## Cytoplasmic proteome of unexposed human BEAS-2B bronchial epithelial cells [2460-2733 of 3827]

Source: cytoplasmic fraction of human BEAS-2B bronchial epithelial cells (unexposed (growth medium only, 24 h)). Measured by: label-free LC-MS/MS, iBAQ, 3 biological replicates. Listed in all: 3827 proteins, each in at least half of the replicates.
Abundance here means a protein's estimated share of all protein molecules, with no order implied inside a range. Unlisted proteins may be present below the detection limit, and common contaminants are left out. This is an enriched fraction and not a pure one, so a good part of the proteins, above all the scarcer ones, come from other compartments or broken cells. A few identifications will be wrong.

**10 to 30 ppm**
  Alpha- and gamma-adaptin-binding protein p34 (AAGAB): usual location: cytoplasm and cytosol
  Short/branched chain specific acyl-CoA dehydrogenase, mitochondrial (ACADSB): usual location: mitochondrion
  Adenosine deaminase (ADA): usual location: cell membrane and cell junction
  Disintegrin and metalloproteinase domain-containing protein 10 (ADAM10): usual location: cell membrane and Golgi
  Gamma-adducin (ADD3): usual location: cytoplasm and cytoskeleton
  RAC-alpha serine/threonine-protein kinase (AKT1): usual location: cytoplasm and nucleus
  Methylmalonate-semialdehyde/malonate-semialdehyde dehydrogenase [acylating], mitochondrial (ALDH6A1): usual location: mitochondrion
  Alpha-1,3/1,6-mannosyltransferase ALG2 (ALG2): usual location: endoplasmic reticulum
  Dol-P-Man:Man(5)GlcNAc(2)-PP-Dol alpha-1,3-mannosyltransferase (ALG3): usual location: endoplasmic reticulum
  Arfaptin-2 (ARFIP2): usual location: Golgi
  Asparagine synthetase [glutamine-hydrolyzing] (ASNS)
  Tether containing UBX domain for GLUT4 (ASPSCR1): usual location: endomembrane system and endoplasmic reticulum
  Endoplasmic reticulum transmembrane helix translocase (ATP13A1): usual location: endoplasmic reticulum
  Ataxin-2 (ATXN2): usual location: cytoplasm
  BRISC and BRCA1-A complex member 1 (BABAM1): usual location: cytoplasm and nucleus
  BAG family molecular chaperone regulator 3 (BAG3): usual location: nucleus and cytoplasm
  Branched-chain alpha-ketoacid dehydrogenase kinase (BCKDK): usual location: mitochondrion
  Mitochondrial chaperone BCS1 (BCS1L): usual location: mitochondrion
  D-beta-hydroxybutyrate dehydrogenase, mitochondrial (BDH1): usual location: mitochondrion
  Myc box-dependent-interacting protein 1 (BIN1): usual location: nucleus and cytoplasm
  Lys-63-specific deubiquitinase BRCC36 (BRCC3): usual location: nucleus and cytoplasm
  Protein BUD31 homolog (BUD31): usual location: nucleus
  Coiled-coil domain-containing protein 25 (CCDC25): usual location: cell membrane and endomembrane system
  Coiled-coil domain-containing protein 93 (CCDC93): usual location: early endosome
  G2/mitotic-specific cyclin-B1 (CCNB1): usual location: cytoplasm and nucleus
  CD276 antigen (CD276): usual location: membrane
  CUB domain-containing protein 1 (CDCP1): usual location: cell membrane and secreted
  Cadherin-1 (CDH1): usual location: cell junction and adherens junction
  Cyclin-dependent kinase 7 (CDK7): usual location: nucleus and cytoplasm
  Cyclin-dependent kinase 9 (CDK9): usual location: nucleus and cytoplasm
  Chondroitin sulfate synthase 2 (CHPF): usual location: Golgi and cytoplasm
  Chloride channel CLIC-like protein 1 (CLCC1): usual location: endoplasmic reticulum
  Mitochondrial disaggregase (CLPB): usual location: mitochondrion
  COMM domain-containing protein 8 (COMMD8): usual location: cytoplasm and nucleus
  Coronin-1B (CORO1B): usual location: cytoplasm and cytoskeleton
  Coronin-7 (CORO7): usual location: Golgi and cytoplasmic vesicle
  Heme A synthase COX15 (COX15): usual location: mitochondrion
  Cleavage and polyadenylation specificity factor subunit 6 (CPSF6): usual location: nucleus and nucleoplasm
  Cartilage-associated protein (CRTAP): usual location: secreted and extracellular space
  Casein kinase I isoform delta (CSNK1D): usual location: cytoplasm and nucleus
  Cullin-4A (CUL4A)
  Coxsackievirus and adenovirus receptor (CXADR): usual location: cell membrane and basolateral cell membrane
  Lariat debranching enzyme (DBR1): usual location: nucleus
  Deoxycytidine kinase (DCK): usual location: nucleus
  Probable ATP-dependent RNA helicase DDX20 (DDX20): usual location: cytoplasm and nucleus
  ATP-dependent RNA helicase DDX39A (DDX39A): usual location: nucleus and cytoplasm
  ATP-dependent RNA helicase DDX42 (DDX42): usual location: cytoplasm and nucleus
  Dihydroorotate dehydrogenase (quinone), mitochondrial (DHODH): usual location: mitochondrion
  Dehydrogenase/reductase SDR family member 1 (DHRS1): usual location: endoplasmic reticulum
  Dehydrogenase/reductase SDR family member 7 (DHRS7): usual location: endoplasmic reticulum
  Exosome complex exonuclease RRP44 (DIS3): usual location: cytoplasm and nucleus
  Disks large homolog 1 (DLG1): usual location: cell membrane and basolateral cell membrane
  DnaJ homolog subfamily C member 10 (DNAJC10): usual location: endoplasmic reticulum
  DnaJ homolog subfamily C member 11 (DNAJC11): usual location: mitochondrion
  Diphthine methyl ester synthase (DPH5)
  tRNA-dihydrouridine(20) synthase [NAD(P)+]-like (DUS2): usual location: cytoplasm and endoplasmic reticulum
  Elongation factor-like GTPase 1 (EFL1)
  EH domain-binding protein 1-like protein 1 (EHBP1L1): usual location: endosome
  Translation initiation factor eIF2B subunit beta (EIF2B2): usual location: cytoplasm and cytosol
  ER membrane protein complex subunit 8 (EMC8): usual location: endoplasmic reticulum
  Endoglin (ENG): usual location: cell membrane
  GTPase Era, mitochondrial (ERAL1): usual location: mitochondrion
  DNA excision repair protein ERCC-6-like (ERCC6L): usual location: chromosome and centromere
  Exocyst complex component 2 (EXOC2): usual location: midbody and midbody ring
  Exocyst complex component 4 (EXOC4): usual location: midbody and midbody ring
  Exosome complex component MTR3 (EXOSC6): usual location: cytoplasm and nucleus
  Oxaloacetate tautomerase FAHD1, mitochondrial (FAHD1): usual location: mitochondrion and cytoplasm
  Protein FAM118B (FAM118B): usual location: nucleus and cajal body
  Filamin-binding LIM protein 1 (FBLIM1): usual location: cell junction and focal adhesion
  Adrenodoxin, mitochondrial (FDX1): usual location: mitochondrion
  NADPH:adrenodoxin oxidoreductase, mitochondrial (FDXR): usual location: mitochondrion
  pre-rRNA 2'-O-ribose RNA methyltransferase FTSJ3 (FTSJ3): usual location: nucleus and nucleolus
  Far upstream element-binding protein 1 (FUBP1): usual location: nucleus
  Glutamine amidotransferase-like class 1 domain-containing protein 1 (GATD1): usual location: secreted and early endosome
  Guanylate-binding protein 1 (GBP1): usual location: cytoplasmic vesicle membrane and Golgi
  Vitamin K-dependent gamma-carboxylase (GGCX): usual location: endoplasmic reticulum
  Alpha-galactosidase A (GLA): usual location: lysosome
  GMP reductase 2 (GMPR2)
  Guanine nucleotide-binding protein G(i) subunit alpha-1 (GNAI1): usual location: nucleus and cytoplasm
  Dihydroxyacetone phosphate acyltransferase (GNPAT): usual location: peroxisome
  Glucosamine-6-phosphate deaminase 2 (GNPDA2): usual location: cytoplasm
  Golgin subfamily B member 1 (GOLGB1): usual location: Golgi
  GPI-anchor transamidase component GPAA1 (GPAA1): usual location: endoplasmic reticulum
  GPALPP motifs-containing protein 1 (GPALPP1)
  Transcription initiation factor IIE subunit beta (GTF2E2): usual location: nucleus
  Hydroxyacylglutathione hydrolase, mitochondrial (HAGH): usual location: mitochondrion and cytoplasm
  Histidine--tRNA ligase, mitochondrial (HARS2): usual location: mitochondrion
  5'-deoxynucleotidase HDDC2 (HDDC2)
  Probable E3 ubiquitin-protein ligase HERC4 (HERC4): usual location: cytoplasm and cytosol
  Protein HGH1 homolog (HGH1)
  High mobility group protein HMG-I/HMG-Y (HMGA1): usual location: nucleus and chromosome
  Hyaluronan mediated motility receptor (HMMR): usual location: cell surface and cytoplasm
  Heterogeneous nuclear ribonucleoprotein U-like protein 2 (HNRNPUL2): usual location: nucleus
  Heat shock factor protein 1 (HSF1): usual location: nucleus and cytoplasm
  17S U2 SnRNP complex component HTATSF1 (HTATSF1): usual location: nucleus and chromosome
  Interferon-induced protein with tetratricopeptide repeats 5 (IFIT5): usual location: cell projection and ruffle membrane
  NF-kappa-B essential modulator (IKBKG): usual location: cytoplasm and nucleus
  Scaffold protein ILK (ILK): usual location: cell junction and focal adhesion
  Inositol polyphosphate 1-phosphatase (INPP1)
  Interferon regulatory factor 3 (IRF3): usual location: cytoplasm and nucleus
  Inositol-3-phosphate synthase 1 (ISYNA1): usual location: cytoplasm
  Intermediate conductance calcium-activated potassium channel protein 4 (KCNN4): usual location: cell membrane and cell projection
  ER lumen protein-retaining receptor 1 (KDELR1/KDELR2): usual location: Golgi and cytoplasmic vesicle
  Kinetochore-associated protein 1 (KNTC1): usual location: cytoplasm and nucleus
  Trans-3-hydroxy-L-proline dehydratase (L3HYPDH)
  La-related protein 7 (LARP7): usual location: nucleus and nucleoplasm
  Galectin-3 (LGALS3): usual location: cytoplasm and nucleus
  VIP36-like protein (LMAN2L): usual location: endoplasmic reticulum and Golgi
  Lipase maturation factor 2 (LMF2): usual location: endoplasmic reticulum
  Lipoma-preferred partner (LPP): usual location: nucleus and cytoplasm
  Leucine-rich repeat-containing protein 58 (LRRC58)
  Volume-regulated anion channel subunit LRRC8A (LRRC8A): usual location: cell membrane and lysosome
  Large subunit GTPase 1 homolog (LSG1): usual location: cytoplasm and endoplasmic reticulum
  Lipolysis-stimulated lipoprotein receptor (LSR): usual location: cell membrane and cell junction
  Lysophospholipase-like protein 1 (LYPLAL1): usual location: cytoplasm and cytosol
  Dual specificity mitogen-activated protein kinase kinase 3 (MAP2K3)
  Mitogen-activated protein kinase kinase kinase 20 (MAP3K20): usual location: cytoplasm and nucleus
  Mitogen-activated protein kinase kinase kinase kinase 4 (MAP4K4): usual location: cytoplasm
  Mitogen-activated protein kinase 9 (MAPK9): usual location: cytoplasm and nucleus
  Mesoderm-specific transcript homolog protein (MEST): usual location: endoplasmic reticulum
  tRNA (guanine-N(7)-)-methyltransferase (METTL1): usual location: nucleus
  tRNA N(3)-cytidine methyltransferase METTL2A (METTL2A): usual location: cytoplasm
  Microfibrillar-associated protein 1 (MFAP1): usual location: nucleus
  Lactadherin (MFGE8): usual location: membrane and secreted
  Major facilitator superfamily domain-containing protein 10 (MFSD10): usual location: nucleus and cell membrane
  Protein MGARP (MGARP): usual location: mitochondrion
  Alpha-1,3-mannosyl-glycoprotein 2-beta-N-acetylglucosaminyltransferase (MGAT1): usual location: Golgi and cytoplasm
  Mitochondrial intermediate peptidase (MIPEP): usual location: mitochondrion
  Motile sperm domain-containing protein 2 (MOSPD2): usual location: endoplasmic reticulum
  Large ribosomal subunit protein bL32m (MRPL32): usual location: mitochondrion
  Large ribosomal subunit protein mL46 (MRPL46): usual location: mitochondrion
  Large ribosomal subunit protein mL51 (MRPL51): usual location: mitochondrion
  Small ribosomal subunit protein uS10m (MRPS10): usual location: mitochondrion
  Protein misato homolog 1 (MSTO1): usual location: mitochondrion and cytoplasm
  Mitochondrial carrier homolog 1 (MTCH1): usual location: mitochondrion
  Metaxin-2 (MTX2): usual location: mitochondrion
  Myosin-14 (MYH14)
  Unconventional myosin-Ib (MYO1B)
  Unconventional myosin-Ie (MYO1E): usual location: cytoplasm and cytoskeleton
  NAD kinase 2, mitochondrial (NADK2): usual location: mitochondrion
  H/ACA ribonucleoprotein complex non-core subunit NAF1 (NAF1): usual location: cytoplasm and nucleus
  Neurochondrin (NCDN): usual location: cytoplasm and cytosol
  NADH dehydrogenase [ubiquinone] 1 beta subcomplex subunit 9 (NDUFB9): usual location: mitochondrion
  Negative elongation factor A (NELFA): usual location: nucleus
  Negative elongation factor C/D (NELFCD): usual location: nucleus
  Deaminated glutathione amidase (NIT1): usual location: mitochondrion and cytoplasm
  Nucleolar protein 16 (NOP16): usual location: nucleus and nucleolus
  Nucleolar protein 56 (NOP56): usual location: nucleus and nucleolus
  Glucocorticoid receptor (NR3C1): usual location: cytoplasm and nucleus
  Cytosolic Fe-S cluster assembly factor NUBP2 (NUBP2): usual location: nucleus and cytoplasm
  U8 snoRNA-decapping enzyme (NUDT16): usual location: nucleus and nucleoplasm
  ADP-ribose pyrophosphatase, mitochondrial (NUDT9): usual location: mitochondrion
  Nucleoporin p54 (NUP54): usual location: nucleus and nuclear pore complex
  Nuclear pore complex protein Nup85 (NUP85): usual location: nucleus and nuclear pore complex
  Inositol polyphosphate 5-phosphatase OCRL (OCRL): usual location: cytoplasmic vesicle and phagosome membrane
  2-oxoglutarate and iron-dependent oxygenase domain-containing protein 3 (OGFOD3): usual location: membrane
  Oxysterol-binding protein-related protein 11 (OSBPL11): usual location: late endosome membrane and Golgi
  Mitochondrial import inner membrane translocase subunit TIM16 (PAM16): usual location: mitochondrion
  Pantothenate kinase 2, mitochondrial (PANK2): usual location: mitochondrion and nucleus
  4'-phosphopantetheine phosphatase (PANK4): usual location: cytoplasm
  Protein PAXX (PAXX): usual location: nucleus and chromosome
  Pre-B-cell leukemia transcription factor-interacting protein 1 (PBXIP1): usual location: cytoplasm and cytoskeleton
  PDZ and LIM domain protein 4 (PDLIM4): usual location: cytoplasm and cytoskeleton
  Peroxisomal membrane protein 11B (PEX11B): usual location: peroxisome
  Peroxisomal biogenesis factor 3 (PEX3): usual location: peroxisome
  GPI-anchor transamidase component PIGT (PIGT): usual location: endoplasmic reticulum
  Peptidyl-prolyl cis-trans isomerase NIMA-interacting 4 (PIN4): usual location: nucleus and nucleolus
  Phosphatidylinositol 5-phosphate 4-kinase type-2 alpha (PIP4K2A): usual location: cell membrane and nucleus
  Membrane-associated tyrosine- and threonine-specific cdc2-inhibitory kinase (PKMYT1): usual location: endoplasmic reticulum and Golgi
  Serine/threonine-protein kinase N1 (PKN1): usual location: cytoplasm and nucleus
  Serine/threonine-protein kinase N2 (PKN2): usual location: cytoplasm and nucleus
  Pleckstrin homology domain-containing family G member 4B (PLEKHG4B): usual location: basal cell membrane and cell junction
  RNA-binding protein PNO1 (PNO1): usual location: nucleus and nucleolus
  Podocalyxin (PODXL): usual location: apical cell membrane and cell projection
  Peptidyl-prolyl cis-trans isomerase C (PPIC): usual location: cytoplasm
  Peptidyl-prolyl cis-trans isomerase E (PPIE): usual location: nucleus
  Peptidyl-prolyl cis-trans isomerase-like 4 (PPIL4): usual location: nucleus
  Protein phosphatase 1A (PPM1A): usual location: nucleus and cytoplasm
  Nuclear inhibitor of protein phosphatase 1 (PPP1R8): usual location: nucleus and cytoplasm
  Serine/threonine-protein phosphatase 4 regulatory subunit 2 (PPP4R2): usual location: cytoplasm and cytoskeleton
  Pre-mRNA-splicing factor 38A (PRPF38A): usual location: nucleus
  Tyrosine-protein phosphatase non-receptor type 23 (PTPN23): usual location: nucleus and cytoplasm
  Pumilio homolog 1 (PUM1): usual location: cytoplasm and p-body
  Pseudouridylate synthase 1 homolog (PUS1): usual location: mitochondrion and nucleus
  Pseudouridylate synthase 7 homolog (PUS7): usual location: nucleus
  Sulfhydryl oxidase 2 (QSOX2): usual location: membrane and secreted
  Ras-related protein Rab-9A (RAB9A): usual location: cell membrane and endoplasmic reticulum
  Rab GTPase-activating protein 1 (RABGAP1): usual location: cytoplasm and cytosol
  RAF proto-oncogene serine/threonine-protein kinase (RAF1): usual location: cytoplasm and cell membrane
  RNA-binding protein Raly (RALY): usual location: nucleus
  Ras-related protein Rap-1A (RAP1A): usual location: cell membrane and cytoplasm
  Pre-mRNA-splicing factor RBM22 (RBM22): usual location: nucleus and cytoplasm
  Receptor expression-enhancing protein 4 (REEP4): usual location: endoplasmic reticulum
  RAB11-binding protein RELCH (RELCH): usual location: recycling endosome and Golgi
  Regulator of G-protein signaling 10 (RGS10): usual location: cytoplasm and cytosol
  RAB7A-interacting MON1-CCZ1 complex subunit 1 (RIMOC1): usual location: cytoplasm and cytosol
  Ribonuclease H2 subunit C (RNASEH2C): usual location: nucleus
  RING finger protein 214 (RNF214)
  Rho-associated protein kinase 2 (ROCK2): usual location: cytoplasm and cell membrane
  Ribosomal protein S6 kinase beta-1 (RPS6KB1): usual location: synapse and synaptosome
  Ribonucleoside-diphosphate reductase subunit M2 B (RRM2B): usual location: cytoplasm and nucleus
  U4/U6.U5 tri-snRNP-associated protein 1 (SART1): usual location: nucleus
  Saccharopine dehydrogenase-like oxidoreductase (SCCPDH)
  Stearoyl-CoA desaturase 5 (SCD5): usual location: endoplasmic reticulum
  Protein SCO2 homolog, mitochondrial (SCO2): usual location: mitochondrion
  Protein scribble homolog (SCRIB): usual location: cell membrane and cell junction
  Secernin-2 (SCRN2)
  Serine dehydratase-like (SDSL)
  Protein transport protein Sec16A (SEC16A): usual location: endoplasmic reticulum and Golgi
  Thioredoxin reductase-like selenoprotein T (SELENOT): usual location: endoplasmic reticulum
  Histone-lysine N-methyltransferase SETD7 (SETD7): usual location: nucleus and chromosome
  Superkiller complex protein 3 (SKIC3): usual location: cytoplasm and nucleus
  Mitochondrial glutathione transporter SLC25A40 (SLC25A40): usual location: mitochondrion
  Equilibrative nucleoside transporter 1 (SLC29A1): usual location: basolateral cell membrane and apical cell membrane
  Choline transporter-like protein 2 (SLC44A2): usual location: cell membrane and mitochondrion
  Structural maintenance of chromosomes protein 1A (SMC1A): usual location: nucleus and chromosome
  WD40 repeat-containing protein SMU1 (SMU1): usual location: cytoplasm and nucleus
  Alpha-synuclein (SNCA/SNCB): usual location: cytoplasm and membrane
  Sterol O-acyltransferase 1 (SOAT1): usual location: endoplasmic reticulum
  Spermatogenesis-associated serine-rich protein 2 (SPATS2): usual location: cytoplasm
  SPRY domain-containing protein 4 (SPRYD4)
  Proto-oncogene tyrosine-protein kinase Src (SRC): usual location: cell membrane and mitochondrion
  SLIT-ROBO Rho GTPase-activating protein 2 (SRGAP2/SRGAP2B): usual location: cell membrane and cell projection
  Serine/arginine-rich splicing factor 4 (SRSF4): usual location: nucleus
  Double-stranded RNA-binding protein Staufen homolog 2 (STAU2): usual location: cytoplasm and nucleus
  Syntaxin-binding protein 2 (STXBP2)
  Synaptic vesicle glycoprotein 2A (SV2A): usual location: presynapse and cytoplasmic vesicle
  Phosphatidate cytidylyltransferase, mitochondrial (TAMM41): usual location: mitochondrion
  Antigen peptide transporter 2 (TAP2): usual location: endoplasmic reticulum
  Telomere length regulation protein TEL2 homolog (TELO2): usual location: cytoplasm and membrane
  Thrombospondin-1 (THBS1): usual location: secreted and cell surface
  THO complex subunit 3 (THOC3): usual location: nucleus
  Thy-1 membrane glycoprotein (THY1): usual location: cell membrane
  Nucleolysin TIAR (TIAL1): usual location: nucleus and cytoplasm
  TIP41-like protein (TIPRL): usual location: cytoplasm
  Transmembrane 9 superfamily member 1 (TM9SF1): usual location: lysosome and cytoplasmic vesicle
  Transmembrane protein 192 (TMEM192): usual location: lysosome and late endosome
  Transmembrane protein 237 (TMEM237): usual location: membrane and cell projection
  Tumor necrosis factor receptor superfamily member 10B (TNFRSF10B): usual location: membrane
  Transportin-2 (TNPO2): usual location: cytoplasm and nucleus
  Tensin-4 (TNS4): usual location: cell junction and focal adhesion
  Torsin-1B (TOR1B): usual location: endoplasmic reticulum and nucleus
  TraB domain-containing protein (TRABD)
  E3 ubiquitin-protein ligase TRIM32 (TRIM32): usual location: cytoplasm and mitochondrion
  tRNA (guanine(26)-N(2))-dimethyltransferase (TRMT1): usual location: mitochondrion and nucleus
  tRNA (adenine(58)-N(1))-methyltransferase catalytic subunit TRMT61A (TRMT61A): usual location: nucleus
  Pre-rRNA-processing protein TSR1 homolog (TSR1): usual location: nucleus and nucleolus
  U5 small nuclear ribonucleoprotein TSSC4 (TSSC4): usual location: nucleus and cytoplasm
  Tetratricopeptide repeat protein 19, mitochondrial (TTC19): usual location: mitochondrion
  TELO2-interacting protein 1 homolog (TTI1): usual location: cytoplasm
  Dual specificity protein kinase TTK (TTK)
  Gamma-tubulin complex component 2 (TUBGCP2): usual location: cytoplasm and cytoskeleton
  UDP-N-acetylhexosamine pyrophosphorylase-like protein 1 (UAP1L1)
  Ubiquitin-associated domain-containing protein 2 (UBAC2): usual location: endoplasmic reticulum
  Ubiquitin-conjugating enzyme E2 S (UBE2S)
  Ubiquitin-conjugating enzyme E2 T (UBE2T): usual location: nucleus
  Ubiquitin-protein ligase E3C (UBE3C)
  Ubiquitin conjugation factor E4 B (UBE4B): usual location: cytoplasm and nucleus
  E3 UFM1-protein ligase 1 (UFL1): usual location: endoplasmic reticulum and cytoplasm
  Uridine phosphorylase 1 (UPP1)
  Vasodilator-stimulated phosphoprotein (VASP): usual location: cytoplasm and cytoskeleton
  Vacuolar protein-sorting-associated protein 25 (VPS25): usual location: cytoplasm and endosome membrane
  Vacuolar protein sorting-associated protein 26B (VPS26B): usual location: cytoplasm and membrane
  Vesicle transport through interaction with t-SNAREs homolog 1A (VTI1A): usual location: cytoplasmic vesicle and Golgi
  Vesicle transport through interaction with t-SNAREs homolog 1B (VTI1B): usual location: early endosome membrane and late endosome membrane
  WASH complex subunit 3 (WASHC3): usual location: early endosome
  WD repeat and FYVE domain-containing protein 1 (WDFY1): usual location: early endosome
  WD repeat-containing protein 54 (WDR54): usual location: vesicle and cytoplasm
  WD repeat-containing protein 55 (WDR55): usual location: nucleus and nucleolus
  Serine/threonine-protein kinase WNK1 (WNK1): usual location: cytoplasm and nucleus
  Tyrosine--tRNA ligase, mitochondrial (YARS2): usual location: mitochondrion
  3'-5' RNA helicase YTHDC2 (YTHDC2): usual location: cytoplasm and perinuclear region
  Zinc finger FYVE domain-containing protein 16 (ZFYVE16): usual location: cytoplasm and early endosome membrane
  Protein ZNRD2 (ZNRD2): usual location: cytoplasm